DG 44:4

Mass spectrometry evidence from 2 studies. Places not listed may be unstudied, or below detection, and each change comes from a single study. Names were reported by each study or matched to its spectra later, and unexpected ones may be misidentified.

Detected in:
  sciatic nerve (Mus musculus) [1 study]
  cerebral cortex (Mus musculus) [1 study]

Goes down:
  cerebral cortex of male C57BL/6J mice | aged (112 weeks) vs young (8 weeks) | 1.5× (n=5)